FTL Ferritin, Macaca mulatta [A0A1D5QQF1]

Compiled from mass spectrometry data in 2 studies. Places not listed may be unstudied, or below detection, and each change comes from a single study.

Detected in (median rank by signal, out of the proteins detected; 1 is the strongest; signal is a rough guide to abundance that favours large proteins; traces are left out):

  entorhinal cortex  no. 530 of 1300 (1 study)
  dorsolateral prefrontal cortex  no. 550 of 1100 (1 study)
  seminal plasma  no. 730 of 1600 (1 study)
  primary visual cortex  no. 690 of 1200 (1 study)